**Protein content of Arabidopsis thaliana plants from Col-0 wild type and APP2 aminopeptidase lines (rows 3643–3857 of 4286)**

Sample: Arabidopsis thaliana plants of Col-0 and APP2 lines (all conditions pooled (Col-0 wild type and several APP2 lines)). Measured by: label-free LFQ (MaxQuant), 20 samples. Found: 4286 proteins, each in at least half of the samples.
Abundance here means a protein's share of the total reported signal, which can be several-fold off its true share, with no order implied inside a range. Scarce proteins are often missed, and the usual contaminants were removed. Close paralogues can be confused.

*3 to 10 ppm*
gene name	description
AAP19-1	AP-1 complex subunit sigma-1
ABCC1	ABC transporter C family member 1
ABCG22	ABC transporter G family member 22
ACH2	Acyl-CoA hydrolase 2
ADT1	Arogenate dehydratase/prephenate dehydratase 1, chloroplastic
AGO4	Protein argonaute 4
AHL14	AT-hook motif nuclear-localized protein 14
AKR4C9	NADPH-dependent aldo-keto reductase, chloroplastic
AP17	AP-2 complex subunit sigma
APR3	5'-adenylylsulfate reductase 3, chloroplastic
APY2	Apyrase 2
At1g06840	Probable LRR receptor-like serine/threonine-protein kinase At1g06840
At1g07990	Uncharacterized protein At1g07990
AT1G09850.1_neo1	xylem bark cysteine peptidase 3
AT1G19740.1_neo1	Lon domain-containing protein 1
At1g21900	Transmembrane emp24 domain-containing protein p24delta5
At1g23440	(thale cress) hypothetical protein
At1g25420	Uncharacterized protein At1g25420
At1g43860	At1g43860
At1g48210	Protein kinase superfamily protein
At1g48460	Uncharacterized protein
At1g50575	(thale cress) hypothetical protein
AT1G54090.1	exocyst subunit exo70 family protein D2
At1g60730	Probable aldo-keto reductase 5
At1g64430	AT1G64430 protein
At1g65220	W2 domain-containing protein
At1g69460	Transmembrane emp24 domain-containing protein p24delta10
AT1G71750	Hypoxanthine-guanine phosphoribosyltransferase
At1g75220	Sugar transporter ERD6-like 6
At1g78140	Uncharacterized methyltransferase At1g78140, chloroplastic
At2g03980	GDSL esterase/lipase At2g03980
At2g14835	Expressed protein
At2g15320	Leucine-rich repeat (LRR) family protein
At2g16460	Uncharacterized protein
AT2G18330	ATPase family AAA Domain-containing protein 3B1, SHOT1 Binding ATPase 3
At2g23200	Probable receptor-like protein kinase At2g23200
At2g25670	(thale cress) hypothetical protein
At2g26780	ARM repeat superfamily protein
At2g27900	AT2G27900 protein
At2g32600	At2g32600/T26B15.16
At2g34930	Disease resistance family protein / LRR family protein
At2g37020	Translin family protein
AT2G37050	Salt Induced Malectin-like domain-containing Protein1
At2g38610	KH domain-containing protein At2g38610
At2g39960	Signal peptidase complex subunit 2
At2g42975	(thale cress) hypothetical protein
At2g43780	At2g43780/F18O19.11
At3g03570	(thale cress) hypothetical protein
At3g04760	Pentatricopeptide repeat-containing protein At3g04760, chloroplastic
At3g08960	ARM repeat superfamily protein
At3g09250	Nuclear transport factor 2 (NTF2) family protein
At3g10130	Heme-binding-like protein At3g10130, chloroplastic
At3g11560	Uncharacterized protein At3g11560
At3g15290	(thale cress) hypothetical protein
At3g16760	At3g16760
At3g23530	AT3g23510/MEE5_5
At3g25545	AT3g25550/MWL2_17
At3g28460	Methyltransferase
At3g45190	SIT4 phosphatase-associated family protein
AT3G51050	NEW ENHANCER of ROOT DWARFISM1
AT3G51610.1_neo1	NO PRIMEXINE AND PLASMA MEMBRANE UNDULATION
At3g52640/At3g52650	Nicastrin
At3g55430	glucan endo-1,3-beta-D-glucosidase
At3g57990	Uncharacterized protein
At3g62370	AT3G62370 protein
At4g01897	At4g01897
AT4G02120.3	CTP synthase 3
At4g02480	Uncharacterized protein At4g02480
At4g03150	Uncharacterized protein
At4g04320	Malonyl-CoA decarboxylase family protein
At4g05150	Uncharacterized protein AT4g05150
At4g05400	At4g05400
At4g13720	Inosine triphosphate pyrophosphatase
At4g16260	Probable glucan endo-1,3-beta-glucosidase At4g16260
At4g16580	Probable protein phosphatase 2C 55
At4g18930	Cyclic phosphodiesterase
AT4G22720.2	
At4g23730	glucose-6-phosphate 1-epimerase
At4g24090	Uncharacterized protein AT4g24090
At4g24810	Uncharacterized protein At4g24810
At4g26860	Pyridoxal phosphate homeostasis protein
AT4G37210	NUCLEAR AUTOANTIGENIC SPERM PROTEIN
At5g02280	Trafficking protein particle complex subunit
At5g02890	HXXXD-type acyl-transferase family protein
At5g04885	Uncharacterized protein At5g04885
AT5G06260.3	oxidation resistance 3
At5g07830	Heparanase-like protein 1
At5g13260	Coiled-coil domain-containing protein SCD2
At5g14170	SWI/SNF complex component SNF12 homolog
AT5G14720	MITOGEN-ACTIVATED PROTEIN KINASE KINASE KINASE KINASE4, TARGET OF TEMPERATURE3
At5g16120	Serine aminopeptidase S33 domain-containing protein
At5g16730	WEB family protein At5g16730, chloroplastic
At5g16810	Protein kinase domain-containing protein
At5g17670	GPI inositol-deacylase
At5g20660	Zn-dependent exopeptidases superfamily protein
At5g44320	Eukaryotic translation initiation factor 3 subunit D
At5g48370	HotDog ACOT-type domain-containing protein
AT5G57460	TPLATE complex muniscin-like
At5g59670	Receptor-like protein kinase At5g59670
AT5G59730	exocyst subunit exo70 family protein H7
At5g62930	GDSL esterase/lipase At5g62930
At5g64430	At5g64430
AT5G66200.1	armadillo repeat only 2
BIG	Auxin transport protein BIG
BIO2	Biotin synthase, mitochondrial
BON2	Protein BONZAI 2
CALS9	Callose synthase 9
CAX1	Vacuolar cation/proton exchanger 1
CBSCBSPB3	CBS domain-containing protein CBSCBSPB3
CCR4-4	Carbon catabolite repressor protein 4 homolog 4
CDS1	Phosphatidate cytidylyltransferase 1
CGL160	Protein CONSERVED ONLY IN THE GREEN LINEAGE 160, chloroplastic
CID6	Polyadenylate-binding protein-interacting protein 6
CLPX1	CLP protease regulatory subunit CLPX1, mitochondrial
CM1	Chorismate mutase 1, chloroplastic
COG1	Conserved oligomeric Golgi complex subunit 1
COG7	Conserved oligomeric Golgi complex subunit 7
COG8	Conserved oligomeric Golgi complex subunit 8
COI1	Coronatine-insensitive protein 1
CRP1	Pentatricopeptide repeat-containing protein At5g42310, chloroplastic
CRY1	Cryptochrome-1
CSU2	Protein COP1 SUPPRESSOR 2
CSY2	Citrate synthase 2, peroxisomal
CuAOgamma2	Amine oxidase [copper-containing] gamma 2
CXE8	Probable carboxylesterase 8
CYP71A22/CYP71A21	Cytochrome P450 71A22
DEK4	DEK domain-containing chromatin-associated protein 4
ECR1	NEDD8-activating enzyme E1 catalytic subunit
EMB2750	Pentatricopeptide repeat-containing protein At3g06430, chloroplastic
EP3	Endochitinase EP3
EXO	Protein EXORDIUM
FMOGS-OX3	Flavin-containing monooxygenase FMO GS-OX3
FTSH12	ATP-dependent zinc metalloprotease FTSH 12, chloroplastic
G6PD6	Glucose-6-phosphate 1-dehydrogenase 6, cytoplasmic
HIT4	Protein HEAT INTOLERANT 4
HSP70-16	Heat shock 70 kDa protein 16
IAN8	Immune-associated nucleotide-binding protein 8
IBR3	Probable acyl-CoA dehydrogenase IBR3
IQD31	Protein IQ-DOMAIN 31
IQM1	IQ domain-containing protein IQM1
ISA2	Isoamylase 2, chloroplastic
ITPK4	Inositol 1,3,4-trisphosphate 5/6-kinase 4
JAR1	Jasmonoyl--L-amino acid synthetase JAR1
KEA3	K(+) efflux antiporter 3, chloroplastic
KEU	SNARE-interacting protein KEULE
KIN11/KIN12	SNF1-related protein kinase catalytic subunit alpha KIN11
KIN14L	Kinesin-like protein KIN-14L
KTI12	Protein KTI12 homolog
LCB1	Long chain base biosynthesis protein 1
LCKB2	Sphingoid long-chain bases kinase 2, mitochondrial
LCMT1	Leucine carboxyl methyltransferase 1 homolog
LIP1	Lipoyl synthase, mitochondrial
LSM7	Sm-like protein LSM7
MSSP1	Monosaccharide-sensing protein 1
MTV1	Protein MODIFIED TRANSPORT TO THE VACUOLE 1
NAP1;3	Nucleosome assembly protein 1;3
NEET	CDGSH iron-sulfur domain-containing protein NEET
NFYB2/NFYB3	Nuclear transcription factor Y subunit B-2
NUDT6	Nudix hydrolase 6
NUP214	Nuclear pore complex protein NUP214
ORP3B	Oxysterol-binding protein-related protein 3B
P4H9	Probable prolyl 4-hydroxylase 9
PAP10	Purple acid phosphatase 10
PER17	Peroxidase 17
PGL5	Probable 6-phosphogluconolactonase 5
PME41	Probable pectinesterase/pectinesterase inhibitor 41
PREP2	Presequence protease 2, chloroplastic/mitochondrial
PRMT13	Probable histone-arginine methyltransferase 1.3
PRMT14	Probable histone-arginine methyltransferase 1.4
PUB1	Probable ubiquitin conjugation factor E4
PVA21	Vesicle-associated protein 2-1
RAD23B	Ubiquitin receptor RAD23b
RANGAP1	RAN GTPase-activating protein 1
RBL15	Rhomboid-like protein 15
REP	Rab escort protein 1
SAC8	Phosphoinositide phosphatase SAC8
SAC9	Probable phosphoinositide phosphatase SAC9
SAE2	SUMO-activating enzyme subunit 2
SBT1.3	Subtilisin-like protease SBT1.3
SBT5.6	Subtilisin-like protease SBT5.6
SCD1	DENN domain and WD repeat-containing protein SCD1
SCPL11	Serine carboxypeptidase-like 11
SCPL49	Serine carboxypeptidase-like 49
SEC15B	Exocyst complex component SEC15B
SEC23E	Protein transport protein SEC23 E
SLP1	Shewanella-like protein phosphatase 1
SPS4	Sucrose-phosphate synthase 4
SRP9	Signal recognition particle 9 kDa protein
STL2P	SEC12-like protein 2
SWO1	Protein SWOLLEN 1
TCP22	Transcription factor TCP22
TOM6	Mitochondrial import receptor subunit TOM6 homolog
TPR4	Topless-related protein 4
TPS8	Probable alpha,alpha-trehalose-phosphate synthase [UDP-forming] 8
TRX4	Thioredoxin H4
TSA1	TSK-associating protein 1
TTG1	Protein TRANSPARENT TESTA GLABRA 1
U1A	U1 small nuclear ribonucleoprotein A
UBA2	Ubiquitin-activating enzyme E1 2
UGT76C1	UDP-glycosyltransferase 76C1
UGT87A2	UDP-glycosyltransferase 87A2
UKL4	Uridine kinase-like protein 4
UPF1	Regulator of nonsense transcripts 1 homolog
VAD1	Protein VASCULAR ASSOCIATED DEATH 1, chloroplastic
VAMP714	Vesicle-associated membrane protein 714
VCL1	Protein VACUOLELESS1
VIP2	Probable NOT transcription complex subunit VIP2
VPS35C	Vacuolar protein sorting-associated protein 35C
VTE5	Phytol kinase 1, chloroplastic
VTE6	Protein VTE6, chloroplastic
WDR12	Ribosome biogenesis protein WDR12 homolog
XI-2	Myosin-6
XXT5	Probable xyloglucan 6-xylosyltransferase 5
YBEY	Endoribonuclease YBEY, chloroplastic
YSL6	Probable metal-nicotianamine transporter YSL6